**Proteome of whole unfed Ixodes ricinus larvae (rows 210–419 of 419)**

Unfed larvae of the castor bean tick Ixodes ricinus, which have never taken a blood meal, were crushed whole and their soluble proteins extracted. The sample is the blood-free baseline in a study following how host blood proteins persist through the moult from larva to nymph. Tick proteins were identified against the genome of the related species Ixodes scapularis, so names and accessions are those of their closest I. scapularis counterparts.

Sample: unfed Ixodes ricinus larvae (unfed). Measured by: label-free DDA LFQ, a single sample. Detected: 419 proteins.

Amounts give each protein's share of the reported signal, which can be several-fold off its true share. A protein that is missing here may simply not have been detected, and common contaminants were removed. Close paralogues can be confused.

210. IscW_ISCW011021 Guanine nucleotide exchange factor (GBF1), putative [B7Q8X0]; 0.036%
211. IscW_ISCW017292 Cuticular protein, putative [B7PA50]; 0.036%
212. IscW_ISCW012260 Secreted cysteine rich protein, putative [B7QA08]; 0.035%
213. IscW_ISCW008553 Galectin [B7Q1V4]; 0.035%
214. IscW_ISCW004111 Calponin, putative [B7PHB6]; 0.035%
215. 8041324 Carboxylic ester hydrolase [B7QHH0]; 0.035%
216. 8028958 Carbon-nitrogen hydrolase, putative [B7PHC3]; 0.034%
217. IscW_ISCW023735 Leucine aminopeptidase, putative [B7QLQ7]; 0.034%
218. IscW_ISCW016585 Superoxide dismutase [B7P328]; 0.034%
219. IscW_ISCW004246 Serine hydroxymethyltransferase [B7PGD5]; 0.034%
220. IscW_ISCW017589 Translation initiation inhibitor UK114/IBM1, putative [B7PFN4]; 0.033%
221. IscW_ISCW015203 Secreted protein, putative [B7QNY5]; 0.033%
222. IscW_ISCW012570 Thimet oligopeptidase, putative [B7QBX6]; 0.033%
223. IscW_ISCW010907 Formimidoyltransferase-cyclodeaminase [B7Q6E5]; 0.032%
224. 8040545 Proliferating cell nuclear antigen [B7QFN6]; 0.032%
225. IscW_ISCW009885 Hydroxyacylglutathione hydrolase, putative [B7PY82]; 0.032%
226. A0A1S4LP63 Contactin-5, putative; 0.032%
227. 8051507 Longipain, putative [B7PF28]; 0.032%
228. 8029791 Elongation factor 1-beta [B7PJB6]; 0.031%
229. IscW_ISCW007069 Brain acid soluble protein, putative [B7PRN8]; 0.031%
230. 8052432 Secreted protein, putative [B7PLI8]; 0.031%
231. IscW_ISCW014613 Aldehyde dehydrogenase, putative [B7QIQ7]; 0.03%
232. 8052626 H(Beta)58 protein, putative [B7PQ07]; 0.03%
233. IscW_ISCW008740 Cytochrome C, putative [B7Q2Y4]; 0.03%
234. 8027821 Isocitrate dehydrogenase [B7PCD2]; 0.03%
235. IscW_ISCW014730 Gamma-interferon inducible lysosomal thiol reductase, putative [B7QIC3]; 0.03%
236. IscW_ISCW001446 Acyl-CoA synthetase, putative [B7P293]; 0.029%
237. 8036174 Proteasome subunit alpha type [B7Q5F6]; 0.029%
238. IscW_ISCW020593 Fumarate hydratase [B7Q2W0]; 0.029%
239. IscW_ISCW023694 Muscle m-line assembly protein unc-89 [B7QLF1]; 0.029%
240. IscW_ISCW024249 Is6, putative [B7PFA2]; 0.029%
241. IscW_ISCW012107 Phospholipase B-like [B7QEB2]; 0.028%
242. IscW_ISCW010101 6-phosphogluconate dehydrogenase, decarboxylating [B7Q1Y2]; 0.028%
243. IscW_ISCW022542 Polyol dehydrogenase [B7QAN4]; 0.028%
244. IscW_ISCW006948 Proteasome subunit beta type-3 [B7PUQ8]; 0.028%
245. IscW_ISCW014890 Smoothelin domain-containing protein [B7QHI5]; 0.028%
246. IscW_ISCW024817 Calponin, putative [B7QAX4]; 0.028%
247. 8023891 Short-chain alcohol dehydrogenase, putative [B7P335]; 0.027%
248. 8023763 Retinoblastoma-binding protein, putative [B7P2S5]; 0.027%
249. IscW_ISCW016325 Chitinase, putative [B7P5R4]; 0.027%
250. 8043991 Protein arginine N-methyltransferase PRMT1, putative [B7QNN4]; 0.026%
251. IscW_ISCW018981 Reelin domain-containing protein [B7PKP2]; 0.026%
252. IscW_ISCW019087 Carboxypeptidase m, putative [B7PM19]; 0.026%
253. IscW_ISCW020196 Fumarylacetoacetase [B7Q0D4]; 0.026%
254. IscW_ISCW007295 Acireductone dioxygenase [B7PRF6]; 0.026%
255. IscW_ISCW017775 Dihydroorotase, putative [B7PK61]; 0.026%
256. IscW_ISCW015999 Succinate--CoA ligase [B7P1U0]; 0.025%
257. IscW_ISCW023148 Profilin [B7QHT2]; 0.025%
258. IscW_ISCW010603 Ulip2 protein, putative [B7Q581]; 0.025%
259. 8026892 Tubulin beta chain [B7PA95]; 0.025%
260. IscW_ISCW021452 Vinculin [B7Q5X7]; 0.025%
261. IscW_ISCW017703 CNDP dipeptidase, putative [B7PIM5]; 0.025%
262. IscW_ISCW013629 Alanine transaminase [B7QLI8]; 0.024%
263. IscW_ISCW013457 Citrate hydro-lyase [B7QCA1]; 0.024%
264. IscW_ISCW018406 Ankyrin 2,3/unc44, putative [B7PIP9]; 0.024%
265. IscW_ISCW010978 Proteasome subunit alpha type [B7Q9Z3]; 0.024%
266. IscW_ISCW002707 3-oxoacid CoA-transferase, putative [B7P8K3]; 0.024%
267. IscW_ISCW020499 Prohormone convertase, putative [B7Q266]; 0.024%
268. IscW_ISCW000393 Glutamate dehydrogenase (NAD(P)(+)) [B7P4E1]; 0.024%
269. IscW_ISCW011017 Serpin-2 precursor, putative [B7Q5W6]; 0.024%
270. IscW_ISCW022552 Dihydropteridine reductase, putative [B7QAP3]; 0.023%
271. 8052633 Niemann-Pick type C1 domain-containing protein, putative [B7PQ15]; 0.023%
272. IscW_ISCW016907 Calmodulin, putative [B7PC93]; 0.022%
273. IscW_ISCW024783 Guanine nucleotide-binding protein subunit beta-like protein [B7QB10]; 0.022%
274. IscW_ISCW007070 Secretory protein, putative [B7PRN9]; 0.022%
275. IscW_ISCW015018 FTCD_C domain-containing protein [B7QKI8]; 0.021%
276. IscW_ISCW018498 Glucosamine-6-phosphate deaminase [B7PN01]; 0.021%
277. IscW_ISCW005781 Neurexin IV, putative [B7PPB5]; 0.021%
278. IscW_ISCW020020 Secreted protein, putative [B7PY89]; 0.021%
279. IscW_ISCW007139 Proteasome subunit alpha type [B7PSJ2]; 0.02%
280. 8052632 Niemann-Pick type C1 domain-containing protein, putative [B7PQ14]; 0.02%
281. IscW_ISCW002099 Glycine cleavage system H protein [B7P916]; 0.02%
282. IscW_ISCW014548 Guanine nucleotide-binding protein, putative [B7QGY4]; 0.02%
283. 8037644 Lactamase_B domain-containing protein [B7Q8W9]; 0.019%
284. 8023332 Peptidase M20 domain-containing protein 2 [B7P153]; 0.019%
285. IscW_ISCW006509 Filamin-C, putative [B7PLR3]; 0.019%
286. IscW_ISCW017748 tRNA selenocysteine 1-associated protein 1 [B7PEN0]; 0.019%
287. 8043709 Thioredoxin-dependent peroxide reductase [B7QN17]; 0.019%
288. IscW_ISCW020300 Niemann-Pick type C1 domain-containing protein, putative [B7Q350]; 0.018%
289. IscW_ISCW005088 Serine protease inhibitor, putative [B7PH24]; 0.018%
290. IscW_ISCW010663 Alpha-glucosidase, putative [B7Q512]; 0.018%
291. IscW_ISCW009267 Methylthioadenosine phosphorylase MTAP, putative [B7Q0Y4]; 0.018%
292. IscW_ISCW001092 Aminomethyltransferase [B7P6X5]; 0.018%
293. IscW_ISCW019117 Pyridoxal kinase [B7PR78]; 0.017%
294. IscW_ISCW020054 Neuronal cell adhesion molecule, putative [B7Q1Z8]; 0.017%
295. IscW_ISCW015780 MUC5AC protein, putative [B7P5B1]; 0.017%
296. IscW_ISCW003242 Cuticular protein, putative [B7PCB5]; 0.017%
297. IscW_ISCW022782 LIM domain-binding protein, putative [B7QCQ7]; 0.017%
298. IscW_ISCW002430 FKBP-type peptidyl-prolyl cis-trans isomerase, putative [B7PDF3]; 0.017%
299. 8023438 Heat shock protein, putative [B7P1Z8]; 0.017%
300. IscW_ISCW018066 Archease domain-containing protein [B7PHX9]; 0.017%
301. IscW_ISCW002623 Acetyl-CoA acetyltransferase, putative [B7PDP6]; 0.017%
302. 8023165 Adenylosuccinate lyase [B7P0S3]; 0.016%
303. 8031512 (S)-3-amino-2-methylpropionate transaminase [B7PUE8]; 0.016%
304. 8024888 Peptidylprolyl isomerase [B7P5F5]; 0.016%
305. IscW_ISCW023228 CHH (PO-type) variant 1, putative [B7QGS6]; 0.016%
306. IscW_ISCW012245 Annexin [B7QC21]; 0.016%
307. IscW_ISCW005873 Ferredoxin-glutamate synthase, putative [B7PNR9]; 0.016%
308. IscW_ISCW008629 Aminopeptidase, putative [B7PZN3]; 0.016%
309. IscW_ISCW002196 Secreted protein, putative [B7P7H0]; 0.016%
310. IscW_ISCW007955 Phospholipase B-like [B7PTI8]; 0.016%
311. IscW_ISCW000012 Spectrin alpha chain, putative [B7P1U8]; 0.016%
312. IscW_ISCW021585 Spectrin beta chain [B7Q5G8]; 0.015%
313. IscW_ISCW001462 Dihydrolipoamide dehydrogenase, putative [B7P465]; 0.015%
314. IscW_ISCW001780 Leucine aminopeptidase, putative [B7P2N5]; 0.015%
315. IscW_ISCW007629 Secreted protein, putative [B7PWL9]; 0.015%
316. IscW_ISCW022391 Uncharacterized protein [B7QGI3]; 0.015%
317. 8041721 Secreted protein, putative [B7QIE6]; 0.015%
318. IscW_ISCW004211 Tubulin alpha chain [B7PGI8]; 0.015%
319. 8030764 Reelin domain-containing protein [B7PSN0]; 0.015%
320. IscW_ISCW012092 Ribose-5-phosphate isomerase [B7QCM5]; 0.015%
321. IscW_ISCW022607 Aldehyde dehydrogenase, putative [B7QDA8]; 0.015%
322. IscW_ISCW011016 Serpin, putative [B7Q5W5]; 0.015%
323. IscW_ISCW021705 Hemelipoglyco-carrier protein [B7Q403]; 0.015%
324. IscW_ISCW022358 Calcium-binding protein, putative [B7QF77]; 0.015%
325. IscW_ISCW001779 Leucine aminopeptidase, putative [B7P2N4]; 0.015%
326. 8041213 Secreted salivary gland peptide, putative [B7QH82]; 0.014%
327. 8037173 Leucine-rich transmembrane protein, putative [B7Q7T6]; 0.014%
328. B7QEB4 Phospholipase B-like; 0.014%
329. IscW_ISCW023442 Uncharacterized protein [B7QKS9]; 0.014%
330. 8024768 Nonmuscle myosin essential light chain [B7P558]; 0.014%
331. IscW_ISCW006547 Neuromusculin, putative [B7PP06]; 0.014%
332. IscW_ISCW009689 Heat shock protein 70 (HSP70)-interacting protein, putative [B7Q0N5]; 0.014%
333. IscW_ISCW016117 Acetyl-CoA acetyltransferase, putative [B7P2S4]; 0.014%
334. IscW_ISCW017767 Neurofilament medium polypeptide, putative [B7PGA9]; 0.013%
335. IscW_ISCW019227 Selenium-binding protein, putative [B7PQQ9]; 0.013%
336. IscW_ISCW001851 Uncharacterized protein [B7P840]; 0.013%
337. 8037231 Laminin alpha-4 chain, putative [B7Q7X5]; 0.013%
338. IscW_ISCW019633 Non-ATP-dependent L-selective hydantoinase, putative [B7PUE2]; 0.012%
339. 8023494 Anhydro-N-acetylmuramic acid kinase, putative [B7P252]; 0.012%
340. 8051089 Malate dehydrogenase, putative [B7PEG0]; 0.012%
341. IscW_ISCW009462 Short chain type dehydrogenase, putative [B7Q3L2]; 0.012%
342. IscW_ISCW012475 Enoyl-CoA hydratase, putative [B7QBM8]; 0.012%
343. IscW_ISCW017327 Formylglycinamide ribonucleotide amidotransferase [B7P9Z3]; 0.012%
344. IscW_ISCW002863 Medium-chain acyl-CoA dehydrogenase, putative [B7P7P2]; 0.012%
345. IscW_ISCW011548 UV excision repair protein RAD23 [B7Q760]; 0.012%
346. IscW_ISCW012664 Kynurenine aminotransferase, putative [B7QG90]; 0.012%
347. IscW_ISCW009943 Laminin gamma-1 chain, putative [B7Q1H6]; 0.012%
348. IscW_ISCW017252 Reticulocalbin, putative [B7PD11]; 0.012%
349. IscW_ISCW019380 Ca2+ sensor, putative [B7PX39]; 0.011%
350. IscW_ISCW004513 Beta-glucuronidase (GusB), putative [B7PJE8]; 0.011%
351. 8039413 S-(hydroxymethyl)glutathione dehydrogenase [B7QD13]; 0.011%
352. IscW_ISCW021897 Cell adhesion molecule, putative [B7QFI5]; 0.011%
353. IscW_ISCW003939 Glutathione S-transferase, putative [B7PIV5]; 0.011%
354. IscW_ISCW003434 1,4-alpha-glucan branching enzyme [B7PDB8]; 0.011%
355. IscW_ISCW013248 2-hydroxyphytanoyl-CoA lyase, putative [B7QFD1]; 0.011%
356. IscW_ISCW018543 Glutamine amidotransferase [B7PKN7]; 0.011%
357. IscW_ISCW017568 Glycine hydroxymethyltransferase [B7PG87]; 0.011%
358. IscW_ISCW020198 Phosphohydroxythreonine aminotransferase [B7Q0D6]; 0.011%
359. 8030462 Cysteinylglycine-S-conjugate dipeptidase [B7PRX1]; 0.011%
360. 8035706 m7GpppX diphosphatase [B7Q4B4]; 0.011%
361. IscW_ISCW020821 Carboxylic ester hydrolase [B7Q1V0]; 0.01%
362. IscW_ISCW019094 Uncharacterized protein [B7PQ16]; 0.01%
363. IscW_ISCW012299 Adenylosuccinate synthetase [B7QBE4]; 0.01%
364. IscW_ISCW005014 Uncharacterized protein [B7PE34]; 0.01%
365. IscW_ISCW008206 Neural cell adhesion molecule, putative [B7PT49]; 0.01%
366. IscW_ISCW000555 Succinate dehydrogenase (quinone) [B7P620]; 0.01%
367. 8031120 Abc transporter [B7PTG7]; 0.01%
368. IscW_ISCW019226 Selenium-binding protein, putative [B7PQQ8]; 0.01%
369. IscW_ISCW005131 Adenosine deaminase, putative [B7PIA8]; 0.01%
370. IscW_ISCW022265 Uncharacterized protein [B7QEH2]; 0.01%
371. IscW_ISCW010023 Cell adhesion molecule, putative [B7Q2R9]; 0.0099%
372. IscW_ISCW014575 Electron transfer flavoprotein, alpha subunit, putative [B7QIG3]; 0.0098%
373. IscW_ISCW021398 RNA binding motif-containing protein, putative [B7Q6A0]; 0.0098%
374. IscW_ISCW016304 Cuticle protein, putative [B7P5P9]; 0.0097%
375. IscW_ISCW013027 Vesicle coat complex COPII, subunit SFB3, putative [B7QE79]; 0.0095%
376. 8023108 Multifunctional fusion protein [B7P0M7]; 0.0094%
377. 8025471 Butyryl-CoA dehydrogenase [B7P6T5]; 0.0093%
378. 8024783 Mitochondrial-processing peptidase subunit beta [B7P573]; 0.0092%
379. 8038790 Alpha-L-fucosidase [B7QBK7]; 0.0091%
380. 8032009 WD-repeat protein, putative [B7PVL7]; 0.009%
381. IscW_ISCW024586 Secreted salivary gland peptide, putative [B7Q2B6]; 0.0089%
382. 8025811 ATPase inhibitor, putative [B7P7L5]; 0.0089%
383. 8053043 Small ubiquitin-related modifier [B7PKS5]; 0.0089%
384. IscW_ISCW004861 Sulfite oxidase [B7PGM8]; 0.0089%
385. IscW_ISCW002559 V -type Na-ATPase, putative [B7PB59]; 0.0088%
386. IscW_ISCW012010 Electron transfer flavoprotein subunit beta [B7QAW3]; 0.0087%
387. IscW_ISCW003823 Aspartic protease, putative [B7PJ08]; 0.0087%
388. 8025894 Alpha-crystallin B chain, putative [B7P7W0]; 0.0087%
389. IscW_ISCW019126 Pyruvate dehydrogenase E1 component subunit alpha [B7PR86]; 0.0087%
390. IscW_ISCW018424 Ran-binding protein, putative [B7PPI2]; 0.0086%
391. IscW_ISCW011662 Uncharacterized protein [B7Q5F3]; 0.0085%
392. IscW_ISCW006099 Tripeptidyl-peptidase 2 [B7PQH8]; 0.0084%
393. 8053155 U6 snRNA-associated Sm-like protein LSm8 [B7PQB9]; 0.0083%
394. 8034482 Methylmalonyl-CoA mutase [B7Q1G1]; 0.0082%
395. 8041866 S-formylglutathione hydrolase [B7QIS7]; 0.008%
396. IscW_ISCW022710 Lysosomal alpha-glucosidase, putative [B7QDZ3]; 0.0075%
397. IscW_ISCW018771 Glutamine synthetase [B7PNU5]; 0.0075%
398. IscW_ISCW006566 Peptidylprolyl isomerase [B7PPR8]; 0.0071%
399. IscW_ISCW008643 Dcapl, putative [B7PZM2]; 0.0069%
400. IscW_ISCW009899 Paxillin [B7Q0A4]; 0.0067%
401. IscW_ISCW004008 Proteasome subunit beta type-4 [B7PH13]; 0.0066%
402. 8033622 Pyruvate dehydrogenase E1 component subunit beta [B7PZE3]; 0.0066%
403. IscW_ISCW024245 Secreted cysteine rich protein, putative [B7PIR5]; 0.0065%
404. IscW_ISCW005475 Endophilin-A [B7PLE6]; 0.0065%
405. A0A1S4LTZ3 Ubiquitin-activating enzyme E1, putative; 0.0061%
406. IscW_ISCW011874 Abhydrolase domain-containing protein 14B, putative [B7QCU3]; 0.0059%
407. IscW_ISCW017192 Hsp70, putative [B7P8Q5]; 0.0056%
408. IscW_ISCW001345 Acyl-CoA synthetase, putative [B7P5W3]; 0.0055%
409. 8042390 ATP synthase subunit gamma, mitochondrial [B7QJZ7]; 0.0055%
410. 8024809 Amidophosphoribosyltransferase [B7P592]; 0.0053%
411. IscW_ISCW011425 Heat shock protein, putative [B7Q7S0]; 0.0049%
412. IscW_ISCW023475 Heat shock protein, putative [B7QJZ5]; 0.0042%
413. IscW_ISCW002538 Sodium/potassium-transporting ATPase subunit alpha [B7P9E4]; 0.0037%
414. IscW_ISCW012423 Hemelipoglyco-carrier protein [B7QGE2]; 0.0036%
415. 8033426 Phosphoribosylpyrophosphate synthetase-associated protein, putative [B7PYZ2]; 0.0033%
416. IscW_ISCW000621 Protein hu-li tai shao, putative [B7P1C8]; 0.0033%
417. IscW_ISCW000200 Adenylate kinase isoenzyme, putative [B7P6S7]; 0.0032%
418. 8041877 Aldehyde dehydrogenase, putative [B7QIS6]; 0.003%
419. IscW_ISCW007199 Villin, putative [B7PVR6]; 0.0018%